== Vesicle-associated membrane protein-associated protein A (VAPA), Bos taurus [Q0VCY1] ==

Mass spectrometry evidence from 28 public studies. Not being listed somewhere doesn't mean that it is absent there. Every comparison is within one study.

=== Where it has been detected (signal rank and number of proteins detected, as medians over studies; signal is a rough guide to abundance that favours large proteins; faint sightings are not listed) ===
* myoblasts [#250 of 4800 (1 study)]
* sperm [#200 of 1700 (3 studies, 170 to 200)]
* testis [#440 of 4400 (1 study)]
* granulosa cells [#540 of 4100 (1 study)]
* soft palate epithelial cells (Bos taurus with Foot-and-mouth disease virus) [#430 of 2400 (1 study)]
* 4-6 cell embryo [#350 of 1600 (1 study)]
* cumulus cells [#410 of 2100 (1 study)]
* 8-12 cell embryo [#370 of 1600 (1 study)]
* liver [#260 of 720 (1 study)]
* kidney [#740 of 5200 (1 study)]
* skeletal muscle [#370 of 940 (1 study)]
* embryo [#500 of 1700 (1 study)]
* longissimus thoracis muscle [#300 of 600 (1 study)]
* rumen epithelium [#710 of 3000 (1 study)]
* cerebral cortex [#550 of 1200 (1 study)]
* anterior pituitary [#1000 of 3800 (1 study)]
* MDBK cells (Bos taurus with Caprine alphaherpesvirus 1) [#1100 of 3100 (1 study)]
* submandibular gland [#1200 of 3100 (1 study)]
* blastocyst [#980 of 2200 (2 studies, 940 to 1000)]
* MDBK cells [#1200 of 3100 (1 study)]
* endometrial epithelial cells [#900 of 1700 (1 study)]
* milk somatic cells [#960 of 1500 (1 study)]
* arcuate nucleus [#1700 of 4300 (1 study)]
* corpus luteum [#1100 of 1700 (1 study)]
* peripheral blood lymphocytes [#1200 of 1900 (1 study)]

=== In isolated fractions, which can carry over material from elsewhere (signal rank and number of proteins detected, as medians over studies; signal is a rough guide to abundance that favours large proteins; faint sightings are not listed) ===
* rod outer segments, membranes [#250 of 2900 (1 study)]
* lens cortex, insoluble fraction [#210 of 1200 (1 study)]
* heart, mitochondria [#890 of 3500 (1 study)]

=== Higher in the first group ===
* conventional differentiation medium vs undifferentiated myoblasts in myoblast medium — primary bovine myoblast lines derived from skeletal muscle and expanded in culture — 1.6x (n=2)

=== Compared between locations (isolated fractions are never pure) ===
* outer cortex region 2 vs inner cortex — insoluble fraction of lens cortex fiber cells from bovine lenses — 8.4x higher (n=4)